**sxa1 Aspartic proteinase sxa1 in Schizosaccharomyces pombe**

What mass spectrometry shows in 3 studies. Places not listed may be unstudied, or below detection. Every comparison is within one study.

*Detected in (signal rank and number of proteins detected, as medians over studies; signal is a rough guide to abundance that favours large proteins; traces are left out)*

• cultured cells: no. 980 of 1800 (2 studies, 510 to 1500)

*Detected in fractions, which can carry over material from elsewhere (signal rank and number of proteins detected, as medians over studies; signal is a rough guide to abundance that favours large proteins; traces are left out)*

• cultured cells, culture medium: no. 110 of 2800 (1 study)

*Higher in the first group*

• phosphate starvation for 12 h vs phosphate-replete medium [culture medium of Schizosaccharomyces pombe cells grown in defined synthetic medium for 12 h]: 2.3× (n=3)